# Oryza sativa Os01g0348700 60S ribosomal protein L23A

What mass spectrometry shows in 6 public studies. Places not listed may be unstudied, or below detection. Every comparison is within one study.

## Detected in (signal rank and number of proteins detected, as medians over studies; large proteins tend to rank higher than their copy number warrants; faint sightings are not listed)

- seed: #110 of 6000 (1 study)
- seedling: #250 of 4200 (1 study)
- leaf: #510 of 7500 (5 studies, 340 to 3700)

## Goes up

- 150 mM NaCl (12 h) vs untreated — leaves of two-week-old hydroponically grown rice plants — 1.8-fold (n=3)

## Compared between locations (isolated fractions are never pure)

- seed vs leaf — Oryza sativa — 4.9-fold higher (n=3)